== Cricetulus griseus I79_022891 Transcription elongation factor spt6 ==

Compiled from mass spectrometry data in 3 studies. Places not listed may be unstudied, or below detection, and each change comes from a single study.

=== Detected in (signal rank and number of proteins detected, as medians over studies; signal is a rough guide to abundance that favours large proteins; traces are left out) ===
- CHO cells [no. 340 of 1100 (1 study)]
- CHO-K1 cells [no. 530 of 910 (1 study)]

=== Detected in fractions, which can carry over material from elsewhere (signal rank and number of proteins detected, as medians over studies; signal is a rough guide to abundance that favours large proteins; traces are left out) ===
- CHO cells, subcellular fractions pooled [no. 1000 of 4600 (1 study)]

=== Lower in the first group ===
- day 7 vs day 3 of fed-batch cultivation [CHO-K1 cells from 2 L bioreactor fed-batch cultivations]: 1.8-fold (n=3)